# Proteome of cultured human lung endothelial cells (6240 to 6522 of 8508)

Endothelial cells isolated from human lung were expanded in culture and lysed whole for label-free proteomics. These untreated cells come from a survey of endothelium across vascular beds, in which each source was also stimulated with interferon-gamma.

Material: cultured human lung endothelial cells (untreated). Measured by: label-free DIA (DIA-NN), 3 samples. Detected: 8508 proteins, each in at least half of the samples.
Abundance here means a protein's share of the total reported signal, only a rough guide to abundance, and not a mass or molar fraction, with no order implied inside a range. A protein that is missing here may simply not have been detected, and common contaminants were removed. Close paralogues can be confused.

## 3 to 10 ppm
  ABL1 Tyrosine-protein kinase ABL1 [P00519]
  ABL2 Tyrosine-protein kinase ABL2 [P42684]
  ACSL5 Long-chain-fatty-acid--CoA ligase 5 [Q9ULC5]
  ACTR6 Actin-related protein 6 [Q9GZN1]
  ADPRH ADP-ribosylhydrolase ARH1 [P54922]
  AFTPH Aftiphilin [Q6ULP2]
  AHDC1 Transcription factor Gibbin [Q5TGY3]
  AIRIM AFG2-interacting ribosome maturation factor [Q9NX04]
  AKR1B10 Aldo-keto reductase family 1 member B10 [O60218]
  ALG13 UDP-N-acetylglucosamine transferase subunit ALG13 [Q9NP73]
  ALKBH3 Alpha-ketoglutarate-dependent dioxygenase alkB homolog 3 [Q96Q83]
  ALKBH8 tRNA (carboxymethyluridine(34)-5-O)-methyltransferase ALKBH8 [Q96BT7]
  AMBRA1 Activating molecule in BECN1-regulated autophagy protein 1 [Q9C0C7]
  ANKRD39 Ankyrin repeat domain-containing protein 39 [Q53RE8]
  ANLN Anillin [Q9NQW6]
  APBA2 Amyloid-beta A4 precursor protein-binding family A member 2 [Q99767]
  APBB1 Amyloid beta precursor protein binding family B member 1 [O00213]
  ARFGEF3 Brefeldin A-inhibited guanine nucleotide-exchange protein 3 [Q5TH69]
  ARID2 AT-rich interactive domain-containing protein 2 [Q68CP9]
  ARMCX6 Protein ARMCX6 [Q7L4S7]
  ARMH3 Armadillo-like helical domain-containing protein 3 [Q5T2E6]
  ASB9 Ankyrin repeat and SOCS box protein 9 [Q96DX5]
  ATP13A2 Polyamine-transporting ATPase 13A2 [Q9NQ11]
  B9D1 B9 domain-containing protein 1 [Q9UPM9]
  BCL3 B-cell lymphoma 3 protein [P20749]
  BNIP3L BCL2/adenovirus E1B 19 kDa protein-interacting protein 3-like [O60238]
  BRD8 Bromodomain-containing protein 8 [Q9H0E9]
  BRPF1 Peregrin [P55201]
  C18orf32 UPF0729 protein C18orf32 [Q8TCD1]
  C1R Complement C1r subcomponent [P00736]
  C2orf69 Mitochondrial protein C2orf69 [Q8N8R5]
  C2orf76 UPF0538 protein C2orf76 [Q3KRA6]
  CA5B Carbonic anhydrase 5B, mitochondrial [Q9Y2D0]
  CACNB3 Voltage-dependent L-type calcium channel subunit beta-3 [P54284]
  CACUL1 CDK2-associated and cullin domain-containing protein 1 [Q86Y37]
  CARNMT1 Carnosine N-methyltransferase [Q8N4J0]
  CCDC59 Thyroid transcription factor 1-associated protein 26 [Q9P031]
  CCDC97 Coiled-coil domain-containing protein 97 [Q96F63]
  CD274 Programmed cell death 1 ligand 1 [Q9NZQ7]
  CDC37L1 Hsp90 co-chaperone Cdc37-like 1 [Q7L3B6]
  CDK13 Cyclin-dependent kinase 13 [Q14004]
  CEP97 Centrosomal protein of 97 kDa [Q8IW35]
  CERK Ceramide kinase [Q8TCT0]
  CERS1 Ceramide synthase 1 [P27544]
  CERS6 Ceramide synthase 6 [Q6ZMG9]
  CHCHD5 Coiled-coil-helix-coiled-coil-helix domain-containing protein 5 [Q9BSY4]
  CIZ1 Cip1-interacting zinc finger protein [Q9ULV3]
  CKS2 Cyclin-dependent kinases regulatory subunit 2 [P33552]
  CLDND1 Claudin domain-containing protein 1 [Q9NY35]
  CLEC3B Tetranectin [P05452]
  COQ8B Atypical kinase COQ8B, mitochondrial [Q96D53]
  CSNK1G3 Casein kinase I isoform gamma-3 [Q9Y6M4]
  CSRP2 Cysteine and glycine-rich protein 2 [Q16527]
  CYB561 Transmembrane ascorbate-dependent reductase CYB561 [P49447]
  DAGLB Diacylglycerol lipase-beta [Q8NCG7]
  DAXX Death domain-associated protein 6 [Q9UER7]
  DCAF1 DDB1- and CUL4-associated factor 1 [Q9Y4B6]
  DDA1 DET1- and DDB1-associated protein 1 [Q9BW61]
  DDX60 Probable ATP-dependent RNA helicase DDX60 [Q8IY21]
  DENND4B DENN domain-containing protein 4B [O75064]
  DGCR8 Microprocessor complex subunit DGCR8 [Q8WYQ5]
  DHRS3 Short-chain dehydrogenase/reductase 3 [O75911]
  DHX35 Probable ATP-dependent RNA helicase DHX35 [Q9H5Z1]
  DMWD Dystrophia myotonica WD repeat-containing protein [Q09019]
  DNAJC30 DnaJ homolog subfamily C member 30, mitochondrial [Q96LL9]
  DOP1B Protein DOP1B [Q9Y3R5]
  DPH2 2-(3-amino-3-carboxypropyl)histidine synthase subunit 2 [Q9BQC3]
  DPP8 Dipeptidyl peptidase 8 [Q6V1X1]
  DPYD Dihydropyrimidine dehydrogenase [NADP(+)] [Q12882]
  DRAM2 DNA damage-regulated autophagy modulator protein 2 [Q6UX65]
  DUSP11 RNA/RNP complex-1-interacting phosphatase [O75319]
  DYNC2H1 Cytoplasmic dynein 2 heavy chain 1 [Q8NCM8]
  EBAG9 Receptor-binding cancer antigen expressed on SiSo cells [O00559]
  EEF1AKMT1 EEF1A lysine methyltransferase 1 [Q8WVE0]
  ELF1 ETS-related transcription factor Elf-1 [P32519]
  EMC9 ER membrane protein complex subunit 9 [Q9Y3B6]
  ETS1 Protein C-ets-1 [P14921]
  EVL Ena/VASP-like protein [Q9UI08]
  EXTL3 Exostosin-like 3 [O43909]
  FAM76B Protein FAM76B [Q5HYJ3]
  FBLN2 Fibulin-2 [P98095]
  FBXL12 F-box/LRR-repeat protein 12 [Q9NXK8]
  FBXL20 F-box/LRR-repeat protein 20 [Q96IG2]
  FBXO11 F-box only protein 11 [Q86XK2]
  FBXO28 F-box only protein 28 [Q9NVF7]
  FBXO45 F-box/SPRY domain-containing protein 1 [P0C2W1]
  GABARAPL1 Gamma-aminobutyric acid receptor-associated protein-like 1 [Q9H0R8]
  GAS2L1 GAS2-like protein 1 [Q99501]
  GNA12 Guanine nucleotide-binding protein subunit alpha-12 [Q03113]
  GPN2 GPN-loop GTPase 2 [Q9H9Y4]
  GRB14 Growth factor receptor-bound protein 14 [Q14449]
  GSTA5 Glutathione S-transferase A5 [Q7RTV2]
  HACD2 Very-long-chain (3R)-3-hydroxyacyl-CoA dehydratase 2 [Q6Y1H2]
  HAUS1 HAUS augmin-like complex subunit 1 [Q96CS2]
  HEATR5A HEAT repeat-containing protein 5A [Q86XA9]
  HELZ Probable helicase with zinc finger domain [P42694]
  HELZ2 3'-5' exoribonuclease HELZ2 [Q9BYK8]
  HERC2 E3 ubiquitin-protein ligase HERC2 [O95714]
  HINT3 Adenosine 5'-monophosphoramidase HINT3 [Q9NQE9]
  HOOK2 Protein Hook homolog 2 [Q96ED9]
  HOXB4 Homeobox protein Hox-B4 [P17483]
  HPDL 4-hydroxyphenylpyruvate dioxygenase-like protein [Q96IR7]
  ID1 DNA-binding protein inhibitor ID-1 [P41134]
  IFIT3 Interferon-induced protein with tetratricopeptide repeats 3 [O14879]
  IFT56 Intraflagellar transport protein 56 [A0AVF1]
  IFT70A/IFT70B Intraflagellar transport protein 70A [Q86WT1]
  IL17RC Interleukin-17 receptor C [Q8NAC3]
  IL4R Interleukin-4 receptor subunit alpha [P24394]
  INO80C INO80 complex subunit C [Q6PI98]
  ISCA1 Iron-sulfur cluster assembly 1 homolog, mitochondrial [Q9BUE6]
  ITPR1 Inositol 1,4,5-trisphosphate-gated calcium channel ITPR1 [Q14643]
  KCTD9 BTB/POZ domain-containing protein KCTD9 [Q7L273]
  KHDC4 KH homology domain-containing protein 4 [Q7Z7F0]
  KIAA1549L UPF0606 protein KIAA1549L [Q6ZVL6]
  KIF4A Chromosome-associated kinesin KIF4A [O95239]
  KNOP1 Lysine-rich nucleolar protein 1 [Q1ED39]
  LATS2 Serine/threonine-protein kinase LATS2 [Q9NRM7]
  LDLR Low-density lipoprotein receptor [P01130]
  LETMD1 LETM1 domain-containing protein 1 [Q6P1Q0]
  LRCH2 Leucine-rich repeat and calponin homology domain-containing protein 2 [Q5VUJ6]
  LRMDA Leucine-rich melanocyte differentiation-associated protein [Q9H2I8]
  LRRC41 Leucine-rich repeat-containing protein 41 [Q15345]
  MAPK11 Mitogen-activated protein kinase 11 [Q15759]
  MAPKBP1 Mitogen-activated protein kinase-binding protein 1 [O60336]
  MARS2 Methionine--tRNA ligase, mitochondrial [Q96GW9]
  MAU2 MAU2 chromatid cohesion factor homolog [Q9Y6X3]
  MECOM Histone-lysine N-methyltransferase MECOM [Q03112]
  MED11 Mediator of RNA polymerase II transcription subunit 11 [Q9P086]
  MED21 Mediator of RNA polymerase II transcription subunit 21 [Q13503]
  MED22 Mediator of RNA polymerase II transcription subunit 22 [Q15528]
  METTL2A tRNA N(3)-cytidine methyltransferase METTL2A [Q96IZ6]
  MFSD12 Major facilitator superfamily domain-containing protein 12 [Q6NUT3]
  MFSD8 Major facilitator superfamily domain-containing protein 8 [Q8NHS3]
  MGA MAX gene-associated protein [Q8IWI9]
  MGMT Methylated-DNA--protein-cysteine methyltransferase [P16455]
  MIB1 E3 ubiquitin-protein ligase MIB1 [Q86YT6]
  MINDY1 Ubiquitin carboxyl-terminal hydrolase MINDY-1 [Q8N5J2]
  MME Neprilysin [P08473]
  MOB3A MOB kinase activator 3A [Q96BX8]
  MREG Melanoregulin [Q8N565]
  MRM1 rRNA methyltransferase 1, mitochondrial [Q6IN84]
  MTFR1 Mitochondrial fission regulator 1 [Q15390]
  MTHFS 5-formyltetrahydrofolate cyclo-ligase [P49914]
  MTHFSD Methenyltetrahydrofolate synthase domain-containing protein [Q2M296]
  MTRES1 Mitochondrial transcription rescue factor 1 [Q9P0P8]
  MTUS1 Microtubule-associated tumor suppressor 1 [Q9ULD2]
  MTX3 Metaxin-3 [Q5HYI7]
  MYO19 Unconventional myosin-XIX [Q96H55]
  MZT2A Mitotic-spindle organizing protein 2A [Q6P582]
  NANP N-acylneuraminate-9-phosphatase [Q8TBE9]
  NBR1 Next to BRCA1 gene 1 protein [Q14596]
  NHEJ1 Non-homologous end-joining factor 1 [Q9H9Q4]
  NOPCHAP1 NOP protein chaperone 1 [Q8N5I9]
  NOX4 NADPH oxidase 4 [Q9NPH5]
  NPRL3 GATOR1 complex protein NPRL3 [Q12980]
  NSMAF Protein FAN [Q92636]
  NSUN5 28S rRNA (cytosine-C(5))-methyltransferase [Q96P11]
  NUAK1 NUAK family SNF1-like kinase 1 [O60285]
  NUBPL Iron-sulfur cluster transfer protein NUBPL [Q8TB37]
  NUDT8 Mitochondrial coenzyme A diphosphatase NUDT8 [Q8WV74]
  ORC2 Origin recognition complex subunit 2 [Q13416]
  ORC4 Origin recognition complex subunit 4 [O43929]
  ORC5 Origin recognition complex subunit 5 [O43913]
  PAAT ATPase PAAT [Q9H8K7]
  PARS2 Probable proline--tRNA ligase, mitochondrial [Q7L3T8]
  PBX2 Pre-B-cell leukemia transcription factor 2 [P40425]
  PDE5A cGMP-specific 3',5'-cyclic phosphodiesterase [O76074]
  PDK2 [Pyruvate dehydrogenase (acetyl-transferring)] kinase isozyme 2, mitochondrial [Q15119]
  PHF10 PHD finger protein 10 [Q8WUB8]
  PHLDA1 Pleckstrin homology-like domain family A member 1 [Q8WV24]
  PIAS1 E3 SUMO-protein ligase PIAS1 [O75925]
  PIAS4 E3 SUMO-protein ligase PIAS4 [Q8N2W9]
  PICK1 PRKCA-binding protein [Q9NRD5]
  PIK3CB Phosphatidylinositol 4,5-bisphosphate 3-kinase catalytic subunit beta isoform [P42338]
  PKIA cAMP-dependent protein kinase inhibitor alpha [P61925]
  PLVAP Plasmalemma vesicle-associated protein [Q9BX97]
  PMF1 Polyamine-modulated factor 1 [Q6P1K2]
  POGK Pogo transposable element with KRAB domain [Q9P215]
  POLD4 DNA polymerase delta subunit 4 [Q9HCU8]
  POLE3 DNA polymerase epsilon subunit 3 [Q9NRF9]
  POLG DNA polymerase subunit gamma-1 [P54098]
  POLR3D DNA-directed RNA polymerase III subunit RPC4 [P05423]
  POMGNT1 Protein O-linked-mannose beta-1,2-N-acetylglucosaminyltransferase 1 [Q8WZA1]
  POMGNT2 Protein O-linked-mannose beta-1,4-N-acetylglucosaminyltransferase 2 [Q8NAT1]
  POP5 Ribonuclease P/MRP protein subunit POP5 [Q969H6]
  POU2F1 POU domain, class 2, transcription factor 1 [P14859]
  PPP1R37 Protein phosphatase 1 regulatory subunit 37 [O75864]
  PPP4R3B Serine/threonine-protein phosphatase 4 regulatory subunit 3B [Q5MIZ7]
  PRIM1 DNA primase small subunit [P49642]
  PRKRIP1 PRKR-interacting protein 1 [Q9H875]
  PRPF18 Pre-mRNA-splicing factor 18 [Q99633]
  PTGR2 Prostaglandin reductase 2 [Q8N8N7]
  QNG1 Queuosine 5'-phosphate N-glycosylase/hydrolase [Q5T6V5]
  RABL2A/RABL2B Rab-like protein 2A [Q9UBK7]
  RANGRF Ran guanine nucleotide release factor [Q9HD47]
  RAPGEF6 Rap guanine nucleotide exchange factor 6 [Q8TEU7]
  RASAL3 RAS protein activator like-3 [Q86YV0]
  RASSF8 Ras association domain-containing protein 8 [Q8NHQ8]
  RB1CC1 RB1-inducible coiled-coil protein 1 [Q8TDY2]
  RBM24/RBM38 RNA-binding protein 24 [Q9BX46]
  RBMX2 RNA-binding motif protein, X-linked 2 [Q9Y388]
  REEP4 Receptor expression-enhancing protein 4 [Q9H6H4]
  RGS20 Regulator of G-protein signaling 20 [O76081]
  RHBDF2 Inactive rhomboid protein 2 [Q6PJF5]
  RIC1 Guanine nucleotide exchange factor subunit RIC1 [Q4ADV7]
  RIOK1 Serine/threonine-protein kinase RIO1 [Q9BRS2]
  RNASEH2B Ribonuclease H2 subunit B [Q5TBB1]
  RNF113A E3 ubiquitin-protein ligase RNF113A [O15541]
  RNF169 E3 ubiquitin-protein ligase RNF169 [Q8NCN4]
  RNF170 E3 ubiquitin-protein ligase RNF170 [Q96K19]
  RPUSD2 Pseudouridylate synthase RPUSD2 [Q8IZ73]
  RRN3 RNA polymerase I-specific transcription initiation factor RRN3 [Q9NYV6]
  SEMA3A Semaphorin-3A [Q14563]
  SEMA3F Semaphorin-3F [Q13275]
  SETDB1 Histone-lysine N-methyltransferase SETDB1 [Q15047]
  SETMAR Histone-lysine N-methyltransferase SETMAR [Q53H47]
  SFT2D3 Vesicle transport protein SFT2C [Q587I9]
  SGF29 SAGA-associated factor 29 [Q96ES7]
  SH3BP2 SH3 domain-binding protein 2 [P78314]
  SH3BP5 SH3 domain-binding protein 5 [O60239]
  SH3RF1 E3 ubiquitin-protein ligase SH3RF1 [Q7Z6J0]
  SIN3B Paired amphipathic helix protein Sin3b [O75182]
  SLBP Histone RNA hairpin-binding protein [Q14493]
  SLC18B1 MFS-type transporter SLC18B1 [Q6NT16]
  SLC26A2 Sulfate transporter [P50443]
  SLC2A10 Solute carrier family 2, facilitated glucose transporter member 10 [O95528]
  SLC35A1 CMP-sialic acid transporter [P78382]
  SLC38A1 Sodium-coupled neutral amino acid symporter 1 [Q9H2H9]
  SLC38A9 Neutral amino acid transporter 9 [Q8NBW4]
  SLC39A11 Zinc transporter ZIP11 [Q8N1S5]
  SLC4A10 Sodium-driven chloride bicarbonate exchanger [Q6U841]
  SLMAP Sarcolemmal membrane-associated protein [Q14BN4]
  SMG6 Telomerase-binding protein EST1A [Q86US8]
  SNX13 Sorting nexin-13 [Q9Y5W8]
  SOX7 Transcription factor SOX-7 [Q9BT81]
  SP3 Transcription factor Sp3 [Q02447]
  SPINDOC Spindlin interactor and repressor of chromatin-binding protein [Q9BUA3]
  SPRYD3 SPRY domain-containing protein 3 [Q8NCJ5]
  SRD5A3 Polyprenal reductase [Q9H8P0]
  STARD10 START domain-containing protein 10 [Q9Y365]
  STOML1 Stomatin-like protein 1 [Q9UBI4]
  STX11 Syntaxin-11 [O75558]
  SUPT7L STAGA complex 65 subunit gamma [O94864]
  SVBP Small vasohibin-binding protein [Q8N300]
  TAF12 Transcription initiation factor TFIID subunit 12 [Q16514]
  TAF6 Transcription initiation factor TFIID subunit 6 [P49848]
  TAF9B Transcription initiation factor TFIID subunit 9B [Q9HBM6]
  TANGO6 Transport and Golgi organization protein 6 homolog [Q9C0B7]
  TBC1D9 TBC1 domain family member 9 [Q6ZT07]
  TCF20 Transcription factor 20 [Q9UGU0]
  TCF3 Transcription factor E2-alpha [P15923]
  TDP2 Tyrosyl-DNA phosphodiesterase 2 [O95551]
  TEX2 Testis-expressed protein 2 [Q8IWB9]
  THG1L Probable tRNA(His) guanylyltransferase [Q9NWX6]
  THSD1 Thrombospondin type-1 domain-containing protein 1 [Q9NS62]
  TMEM177 Transmembrane protein 177 [Q53S58]
  TMEM219 Insulin-like growth factor-binding protein 3 receptor [Q86XT9]
  TMEM41A Transmembrane protein 41A [Q96HV5]
  TMEM9B Transmembrane protein 9B [Q9NQ34]
  TMSB15A/TMSB15B Thymosin beta-15A [P0CG34]
  TMUB2 Transmembrane and ubiquitin-like domain-containing protein 2 [Q71RG4]
  TNIP1 TNFAIP3-interacting protein 1 [Q15025]
  TNK2 Activated CDC42 kinase 1 [Q07912]
  TOP3B DNA topoisomerase 3-beta-1 [O95985]
  TPX2 Targeting protein for Xklp2 [Q9ULW0]
  TRIM27 Zinc finger protein RFP [P14373]
  TRIT1 tRNA dimethylallyltransferase [Q9H3H1]
  TRMT10A tRNA methyltransferase 10 homolog A [Q8TBZ6]
  TUBB1 Tubulin beta-1 chain [Q9H4B7]
  UBE2S Ubiquitin-conjugating enzyme E2 S [Q16763]
  UBE3B Ubiquitin-protein ligase E3B [Q7Z3V4]
  USF1 Upstream stimulatory factor 1 [P22415]
  UXS1 UDP-glucuronic acid decarboxylase 1 [Q8NBZ7]
  VAT1L Synaptic vesicle membrane protein VAT-1 homolog-like [Q9HCJ6]
  VEZF1 Vascular endothelial zinc finger 1 [Q14119]
  VPS9D1 VPS9 domain-containing protein 1 [Q9Y2B5]
  ZCCHC2 Zinc finger CCHC domain-containing protein 2 [Q9C0B9]
  ZDHHC24 Probable palmitoyltransferase ZDHHC24 [Q6UX98]
  ZFC3H1 Zinc finger C3H1 domain-containing protein [O60293]
  ZFY/ZFX Zinc finger Y-chromosomal protein [P08048]
  ZFYVE27 Protrudin [Q5T4F4]
  ZMAT3 Zinc finger matrin-type protein 3 [Q9HA38]
  ZNF593 Zinc finger protein 593 [O00488]